Title: 3110040N11Rik (Uncharacterized protein) in Mus musculus

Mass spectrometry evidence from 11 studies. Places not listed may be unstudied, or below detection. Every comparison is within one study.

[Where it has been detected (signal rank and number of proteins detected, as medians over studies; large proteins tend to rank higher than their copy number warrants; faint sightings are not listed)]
hepatoma cells  rank 2000 of 8600 (1 study)
CD8+ T cells  rank 3600 of 7900 (1 study)
liver  rank 3300 of 5400 (5 studies, 2900 to 3700)
blood progenitor cells  rank 4900 of 8300 (1 study)
lung fibroblasts  rank 4600 of 7100 (1 study)
lung  rank 5600 of 9700 (1 study)
ML-1 cells  rank 4800 of 7000 (1 study)